== Proteins in the detergent-solubilized high-speed pellet of human MIA PaCa-2 pancreatic cancer cells (1 to 228 of 2281) ==

MIA PaCa-2 is a human pancreatic carcinoma cell line. Here the cells were broken in a hypotonic buffer by douncing, the low-speed pellet was sonicated and returned to the lysate, and everything that sedimented at 100,000 × g was dissolved in an SDS-containing RIPA buffer and called the membrane fraction. These are the parental cells, grown in heavy-isotope SILAC medium, which served as the unirradiated reference for a radioresistant derivative.

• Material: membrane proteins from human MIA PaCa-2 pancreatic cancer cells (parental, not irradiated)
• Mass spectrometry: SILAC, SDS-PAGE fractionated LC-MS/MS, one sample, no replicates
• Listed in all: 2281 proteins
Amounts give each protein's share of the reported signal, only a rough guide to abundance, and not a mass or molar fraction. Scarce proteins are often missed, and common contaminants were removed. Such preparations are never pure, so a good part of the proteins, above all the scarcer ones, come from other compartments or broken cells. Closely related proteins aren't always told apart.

gene,protein name,amount (%),usual location
VIM,Vimentin,5.3,cytoplasm and cytoskeleton
ANXA1,Annexin A1,2.2,nucleus and cytoplasm
H4C1,Histone H4,1.9,nucleus and chromosome
NCL,Nucleolin,1.4,nucleus and nucleolus
HSPA8,Heat shock cognate 71 kDa protein,1.4,cytoplasm and melanosome
HNRNPA2B1,Heterogeneous nuclear ribonucleoproteins A2/B1,1.4,nucleus and nucleoplasm
H2AC6/H2AC25/H2AC4,Histone H2A type 1-C,1.3,nucleus and chromosome
ATP5F1B,"ATP synthase F(1) complex subunit beta, mitochondrial",1.2,mitochondrion
TUBB,Tubulin beta chain,1.2,cytoplasm and cytoskeleton
HSP90AA1,Heat shock protein HSP 90-alpha,1.2,nucleus and cytoplasm
ACTG1/ACTB,"Actin, cytoplasmic 2",1.1,cytoplasm and cytoskeleton
KRT8,"Keratin, type II cytoskeletal 8",1,cytoplasm and nucleus
TUBA1C/TUBA1A/TUBA1B/…,Tubulin alpha-1C chain,0.98,cytoplasm and cytoskeleton
NPM1,Nucleophosmin,0.94,nucleus and nucleolus
ANXA2/ANXA2P2,Annexin A2,0.86,secreted and extracellular space
ATP5F1A,"ATP synthase F(1) complex subunit alpha, mitochondrial",0.84,mitochondrion and cell membrane
LMNA,Prelamin-A/C,0.82,nucleus and nucleoplasm
H2BC21/H2BC3/H2BC17/…,Histone H2B type 2-E,0.79,nucleus and chromosome
KRT18,"Keratin, type I cytoskeletal 18",0.73,nucleus and cytoplasm
CCT8,T-complex protein 1 subunit theta,0.72,cytoplasm and cytoskeleton
HNRNPC/HNRNPCL1/HNRNPCL2,Heterogeneous nuclear ribonucleoproteins C1/C2,0.69,nucleus
HNRNPK,Heterogeneous nuclear ribonucleoprotein K,0.69,cytoplasm and nucleus
HSP90AB1,Heat shock protein HSP 90-beta,0.67,cytoplasm and melanosome
EEF1A1P5/EEF1A1,Putative elongation factor 1-alpha-like 3,0.65,cytoplasm
ANXA6,Annexin A6,0.6,cytoplasm and melanosome
CCT2,T-complex protein 1 subunit beta,0.59,cytoplasm
RPS4X/RPS4Y2/RPS4Y1,"Small ribosomal subunit protein eS4, X isoform",0.57,cytoplasm and nucleus
H3C15/H3-4/H3-3A/…,Histone H3.2,0.56,nucleus and chromosome
SLC25A6,ADP/ATP translocase 3,0.55,mitochondrion and membrane
PHB2,Prohibitin-2,0.54,mitochondrion and cytoplasm
HNRNPU,Heterogeneous nuclear ribonucleoprotein U,0.51,nucleus and chromosome
HSPD1,"60 kDa heat shock protein, mitochondrial",0.51,mitochondrion
HNRNPA1/HNRNPA1L2,Heterogeneous nuclear ribonucleoprotein A1,0.49,nucleus and cytoplasm
RPSA,Small ribosomal subunit protein uS2,0.48,cell membrane and cytoplasm
CCT4,T-complex protein 1 subunit delta,0.47,cytoplasm and melanosome
RPL4,Large ribosomal subunit protein uL4,0.47,cytoplasm
LRPPRC,"Leucine-rich PPR motif-containing protein, mitochondrial",0.47,mitochondrion and nucleus
YWHAE,14-3-3 protein epsilon,0.46,nucleus and cytoplasm
EEF2,Elongation factor 2,0.46,cytoplasm and nucleus
CANX,Calnexin,0.45,endoplasmic reticulum and mitochondrion
H1-2,Histone H1.2,0.44,nucleus and chromosome
H1-5,Histone H1.5,0.43,nucleus and chromosome
GAPDH,Glyceraldehyde-3-phosphate dehydrogenase,0.42,cytoplasm and cytosol
CCT3,T-complex protein 1 subunit gamma,0.42,cytoplasm
RPS9,Small ribosomal subunit protein uS4,0.42,cytoplasm and nucleus
HSPA9,"Stress-70 protein, mitochondrial",0.42,mitochondrion and nucleus
HSPA5,Endoplasmic reticulum chaperone BiP,0.41,endoplasmic reticulum and melanosome
VDAC1,Non-selective voltage-gated ion channel VDAC1,0.4,mitochondrion and cell membrane
RPL7,Large ribosomal subunit protein uL30,0.4,cytoplasm
XRCC6,X-ray repair cross-complementing protein 6,0.39,nucleus and chromosome
PRKDC,DNA-dependent protein kinase catalytic subunit,0.38,nucleus and nucleolus
RPL6,Large ribosomal subunit protein eL6,0.37,cytoplasm and cytosol
DYNC1H1,Cytoplasmic dynein 1 heavy chain 1,0.37,cytoplasm and cytoskeleton
PARP1,Poly [ADP-ribose] polymerase 1,0.36,chromosome and nucleus
RPS27A/UBA52/UBB/…,Ubiquitin-ribosomal protein eS31 fusion protein,0.35,cytoplasm and nucleus
HNRNPA3,Heterogeneous nuclear ribonucleoprotein A3,0.35,nucleus
RPLP0/RPLP0P6,Large ribosomal subunit protein uL10,0.35,nucleus and cytoplasm
FASN,Fatty acid synthase,0.34,cytoplasm and melanosome
KPNB1,Importin subunit beta-1,0.34,cytoplasm and nucleus
SFPQ,"Splicing factor, proline- and glutamine-rich",0.34,nucleus and cytoplasm
PRDX1,Peroxiredoxin-1,0.33,cytoplasm and melanosome
CCT5,T-complex protein 1 subunit epsilon,0.33,cytoplasm and cytoskeleton
RPS2,Small ribosomal subunit protein uS5,0.33,cytoplasm and nucleus
SYNCRIP,Heterogeneous nuclear ribonucleoprotein Q,0.33,cytoplasm and microsome
EIF4A1,Eukaryotic initiation factor 4A-I,0.33,cytoplasm and perinuclear region
CLTC,Clathrin heavy chain 1,0.32,cytoplasmic vesicle membrane and membrane
RPS3A,Small ribosomal subunit protein eS1,0.31,cytoplasm and nucleus
VCP,Transitional endoplasmic reticulum ATPase,0.31,cytoplasm and cytosol
TUFM,"Elongation factor Tu, mitochondrial",0.3,mitochondrion
EEF1G,Elongation factor 1-gamma,0.3,
PHB1,Prohibitin 1,0.3,mitochondrion and nucleus
CCT6A,T-complex protein 1 subunit zeta,0.29,cytoplasm
MYH9,Myosin-9,0.29,cytoplasm and cytoskeleton
ILF3,Interleukin enhancer-binding factor 3,0.29,nucleus and nucleolus
LMNB1,Lamin-B1,0.28,nucleus
RPL13,Large ribosomal subunit protein eL13,0.28,cytoplasm
TFRC,Transferrin receptor protein 1,0.28,cell membrane and melanosome
HNRNPM,Heterogeneous nuclear ribonucleoprotein M,0.27,nucleus and nucleolus
RPL18,Large ribosomal subunit protein eL18,0.27,cytoplasm and cytosol
CCT7,T-complex protein 1 subunit eta,0.27,cytoplasm
ANXA5,Annexin A5,0.26,
DDX5,Probable ATP-dependent RNA helicase DDX5,0.26,nucleus and nucleolus
RPL8,Large ribosomal subunit protein uL2,0.26,cytoplasm
RUVBL2,RuvB-like 2,0.26,nucleus and nucleoplasm
RPL7A,Large ribosomal subunit protein eL8,0.25,cytoplasm
RPL10A,Large ribosomal subunit protein uL1,0.25,cytoplasm
S100A4,Protein S100-A4,0.24,secreted and nucleus
HNRNPL,Heterogeneous nuclear ribonucleoprotein L,0.24,nucleus and nucleoplasm
RACK1,Small ribosomal subunit protein RACK1,0.24,cell membrane and cytoplasm
RUVBL1,RuvB-like 1,0.24,nucleus and nucleoplasm
AHNAK,Neuroblast differentiation-associated protein AHNAK,0.23,nucleus
ALDOA,Fructose-bisphosphate aldolase A,0.22,cytoplasm and myofibril
LDHA,L-lactate dehydrogenase A chain,0.22,cytoplasm
ACTN4,Alpha-actinin-4,0.22,nucleus and cytoplasm
EEF1D,Elongation factor 1-delta,0.22,nucleus
HNRNPH1,Heterogeneous nuclear ribonucleoprotein H,0.22,nucleus and nucleoplasm
PSMD11,26S proteasome non-ATPase regulatory subunit 11,0.22,nucleus and cytoplasm
RPS3,Small ribosomal subunit protein uS3,0.21,cytoplasm and nucleus
PABPC1,Polyadenylate-binding protein 1,0.21,cytoplasm and stress granule
HMGB1,High mobility group protein B1,0.21,nucleus and chromosome
RPS18,Small ribosomal subunit protein uS13,0.21,cytoplasm
DHX9,ATP-dependent RNA helicase A,0.21,nucleus and nucleoplasm
ENO1,Alpha-enolase,0.21,cytoplasm and cell membrane
ILF2,Interleukin enhancer-binding factor 2,0.21,nucleus and nucleolus
RPS8,Small ribosomal subunit protein eS8,0.2,cytoplasm and membrane
PDIA6,Protein disulfide-isomerase A6,0.2,endoplasmic reticulum and cell membrane
SRSF1,Serine/arginine-rich splicing factor 1,0.2,cytoplasm and nucleus
ACLY,ATP-citrate synthase,0.19,cytoplasm and cytosol
PPIB,Peptidyl-prolyl cis-trans isomerase B,0.19,virion and endoplasmic reticulum
RPL19,Large ribosomal subunit protein eL19,0.19,cytoplasm
DDX39B,Spliceosome RNA helicase DDX39B,0.19,nucleus and cytoplasm
EPRS1,Bifunctional glutamate/proline--tRNA ligase,0.19,cytoplasm and cytosol
IMMT,MICOS complex subunit MIC60,0.19,mitochondrion
PKM,Pyruvate kinase PKM,0.19,cytoplasm and nucleus
VDAC2,Non-selective voltage-gated ion channel VDAC2,0.19,mitochondrion and membrane
HADHA,"Trifunctional enzyme subunit alpha, mitochondrial",0.19,mitochondrion
RPS16,Small ribosomal subunit protein uS9,0.18,cytoplasm and nucleus
PSMD2,26S proteasome non-ATPase regulatory subunit 2,0.18,
HNRNPAB,Heterogeneous nuclear ribonucleoprotein A/B,0.18,nucleus and cytoplasm
ATP5PO,"ATP synthase peripheral stalk subunit OSCP, mitochondrial",0.18,mitochondrion
TOP1,DNA topoisomerase 1,0.18,nucleus and nucleolus
MYOF,Myoferlin,0.18,cell membrane and nucleus
LRRC59,Leucine-rich repeat-containing protein 59,0.17,microsome membrane and endoplasmic reticulum
IMPDH2,Inosine-5'-monophosphate dehydrogenase 2,0.17,cytoplasm and nucleus
RBMX/RBMXL1,"RNA-binding motif protein, X chromosome",0.17,nucleus
PTBP1,Polypyrimidine tract-binding protein 1,0.17,nucleus
AHSA1,Activator of 90 kDa heat shock protein ATPase homolog 1,0.16,cytoplasm and cytosol
RPS6,Small ribosomal subunit protein eS6,0.16,cytoplasm and nucleus
MACROH2A1,Core histone macro-H2A.1,0.16,nucleus and chromosome
CD44,CD44 antigen,0.16,cell membrane and cell projection
EIF3A,Eukaryotic translation initiation factor 3 subunit A,0.16,cytoplasm
RPL15,Large ribosomal subunit protein eL15,0.16,cytoplasm
S100A11,Protein S100-A11,0.15,cytoplasm and nucleus
HNRNPD,Heterogeneous nuclear ribonucleoprotein D0,0.15,nucleus and cytoplasm
MATR3,Matrin-3,0.15,nucleus
SND1,Staphylococcal nuclease domain-containing protein 1,0.15,cytoplasm and nucleus
XRCC5,X-ray repair cross-complementing protein 5,0.15,nucleus and nucleolus
RPS19,Small ribosomal subunit protein eS19,0.15,cytoplasm and nucleus
MYBBP1A,Myb-binding protein 1A,0.15,cytoplasm and nucleus
TCP1,T-complex protein 1 subunit alpha,0.15,cytoplasm and cytosol
ELAVL1,ELAV-like protein 1,0.15,cytoplasm and nucleus
RPL3,Large ribosomal subunit protein uL3,0.15,nucleus and nucleolus
SLC25A5,ADP/ATP translocase 2,0.15,mitochondrion and membrane
RPL23A,Large ribosomal subunit protein uL23,0.15,cytoplasm and nucleus
RPN1,Dolichyl-diphosphooligosaccharide--protein glycosyltransferase subunit 1,0.15,endoplasmic reticulum and melanosome
PYGB,"Glycogen phosphorylase, brain form",0.14,
RPS15A,Small ribosomal subunit protein uS8,0.14,cytoplasm and nucleus
PSMA5,Proteasome subunit alpha type-5,0.14,cytoplasm and nucleus
FBL,rRNA 2'-O-methyltransferase fibrillarin,0.14,nucleus and nucleolus
CSE1L,Exportin-2,0.14,cytoplasm and nucleus
STIP1,Stress-induced-phosphoprotein 1,0.14,cytoplasm and nucleus
RPS13,Small ribosomal subunit protein uS15,0.14,cytoplasm and nucleus
RPLP2,Large ribosomal subunit protein P2,0.14,
HDLBP,Vigilin,0.13,cytoplasm and nucleus
MDH2,"Malate dehydrogenase, mitochondrial",0.13,mitochondrion
LGALS3,Galectin-3,0.13,cytoplasm and nucleus
PRPS2,Ribose-phosphate pyrophosphokinase 2,0.13,
IARS1,"Isoleucine--tRNA ligase, cytoplasmic",0.13,cytoplasm and cytosol
FLNB,Filamin-B,0.13,cytoplasm and cell cortex
SLC3A2,Amino acid transporter heavy chain SLC3A2,0.13,apical cell membrane and cell membrane
HADHB,"Trifunctional enzyme subunit beta, mitochondrial",0.13,mitochondrion and endoplasmic reticulum
LARS1,"Leucine--tRNA ligase, cytoplasmic",0.13,cytoplasm
YBX1,Y-box-binding protein 1,0.13,cytoplasm and nucleus
PSMC2,26S proteasome regulatory subunit 7,0.13,cytoplasm
AP2B1,AP-2 complex subunit beta,0.13,cell membrane and membrane
C1QBP,"Complement component 1 Q subcomponent-binding protein, mitochondrial",0.12,mitochondrion and nucleus
PSMA6,Proteasome subunit alpha type-6,0.12,cytoplasm and nucleus
KTN1,Kinectin,0.12,endoplasmic reticulum
RARS1,"Arginine--tRNA ligase, cytoplasmic",0.12,cytoplasm and cytosol
PA2G4,Proliferation-associated protein 2G4,0.12,cytoplasm and nucleus
NOP56,Nucleolar protein 56,0.12,nucleus and nucleolus
KARS1,Lysine--tRNA ligase,0.12,cytoplasm and cytosol
PSMD13,26S proteasome non-ATPase regulatory subunit 13,0.12,
MCM7,DNA replication licensing factor MCM7,0.12,nucleus and chromosome
MCM6,DNA replication licensing factor MCM6,0.12,nucleus and chromosome
FKBP3,Peptidyl-prolyl cis-trans isomerase FKBP3,0.11,nucleus
RPL11,Large ribosomal subunit protein uL5,0.11,nucleus and nucleolus
HSPB1,Heat shock protein beta-1,0.11,cytoplasm and nucleus
HSPE1,"10 kDa heat shock protein, mitochondrial",0.11,mitochondrion
PPIA,Peptidyl-prolyl cis-trans isomerase A,0.11,cytoplasm and secreted
HNRNPH3,Heterogeneous nuclear ribonucleoprotein H3,0.11,nucleus
PSMB1,Proteasome subunit beta type-1,0.11,cytoplasm and nucleus
ATP1A1,Sodium/potassium-transporting ATPase subunit alpha-1,0.11,cell membrane and basolateral cell membrane
RAB7A,Ras-related protein Rab-7a,0.11,cytoplasmic vesicle and phagosome membrane
HK1,Hexokinase-1,0.11,mitochondrion and cytoplasm
LMNB2,Lamin-B2,0.11,nucleus
PLEC,Plectin,0.11,cytoplasm and cytoskeleton
MCM2,DNA replication licensing factor MCM2,0.11,nucleus and chromosome
PPP2R1A,Serine/threonine-protein phosphatase 2A 65 kDa regulatory subunit A alpha isoform,0.11,cytoplasm and nucleus
PDIA3,Protein disulfide-isomerase A3,0.11,endoplasmic reticulum and melanosome
RPS17,Small ribosomal subunit protein eS17,0.11,cytoplasm and nucleus
ATP5F1C,"ATP synthase F(1) complex subunit gamma, mitochondrial",0.11,mitochondrion
ANP32B,Acidic leucine-rich nuclear phosphoprotein 32 family member B,0.11,nucleus and cytoplasm
PSMC3,26S proteasome regulatory subunit 6A,0.11,cytoplasm and nucleus
XPO1,Exportin-1,0.11,cytoplasm and nucleus
DDX21,Nucleolar RNA helicase 2,0.11,nucleus and nucleolus
ALDH1A1,Aldehyde dehydrogenase 1A1,0.1,cytoplasm and cytosol
MCM3,DNA replication licensing factor MCM3,0.1,nucleus and chromosome
RPL24,Large ribosomal subunit protein eL24,0.1,cytoplasm
EIF3C/EIF3CL,Eukaryotic translation initiation factor 3 subunit C,0.1,cytoplasm
NONO,Non-POU domain-containing octamer-binding protein,0.1,nucleus and nucleolus
RPL35,Large ribosomal subunit protein uL29,0.1,cytoplasm
HSP90B1,Endoplasmin,0.1,endoplasmic reticulum and sarcoplasmic reticulum lumen
YWHAZ,14-3-3 protein zeta/delta,0.1,cytoplasm and melanosome
RPL10,Large ribosomal subunit protein uL16,0.1,cytoplasm
LGALS1,Galectin-1,0.1,secreted and extracellular space
FARSB,Phenylalanine--tRNA ligase beta subunit,0.099,cytoplasm
G3BP1,Ras GTPase-activating protein-binding protein 1,0.099,cytoplasm and cytosol
ATP5PB,"ATP synthase peripheral stalk subunit b, mitochondrial",0.099,mitochondrion
RPS25,Small ribosomal subunit protein eS25,0.099,cytoplasm
MCM4,DNA replication licensing factor MCM4,0.098,nucleus and chromosome
PSMC5,26S proteasome regulatory subunit 8,0.098,cytoplasm and nucleus
PSMA3,Proteasome subunit alpha type-3,0.097,cytoplasm and nucleus
ALYREF,THO complex subunit 4,0.096,nucleus and cytoplasm
BCAP31,B-cell receptor-associated protein 31,0.095,endoplasmic reticulum
ATAD3A,ATPase family AAA domain-containing protein 3A,0.094,mitochondrion
HNRNPA0,Heterogeneous nuclear ribonucleoprotein A0,0.093,nucleus
TUBB4B,Tubulin beta-4B chain,0.093,cytoplasm and cytoskeleton
HNRNPF,Heterogeneous nuclear ribonucleoprotein F,0.093,nucleus and nucleoplasm
GLUD1/GLUD2,"Glutamate dehydrogenase 1, mitochondrial",0.093,mitochondrion and endoplasmic reticulum
NOP58,Nucleolar protein 58,0.092,nucleus and nucleolus
RPS12,Small ribosomal subunit protein eS12,0.092,cytoplasm and nucleus
RPL27,Large ribosomal subunit protein eL27,0.091,cytoplasm and cytosol
DDX3X,ATP-dependent RNA helicase DDX3X,0.091,cell membrane and nucleus
IGF2BP3,Insulin-like growth factor 2 mRNA-binding protein 3,0.091,nucleus and cytoplasm
HSPA1B/HSPA1A,Heat shock 70 kDa protein 1B,0.091,cytoplasm and cytoskeleton
PSMD7,26S proteasome non-ATPase regulatory subunit 7,0.09,
ST13/ST13P5/ST13P4,Hsc70-interacting protein,0.088,cytoplasm

This is a crude particulate fraction rather than purified membranes. Chromatin and nuclear proteins rank high: histones H4, H2A and H2B, nucleolin, nucleophosmin, several hnRNPs and lamin A/C. Mitochondrial proteins (ATP synthase subunits, VDAC1, prohibitin-2) and ER proteins (calnexin, BiP) also appear, and vimentin leads the list, in keeping with the mesenchymal-like character of this line.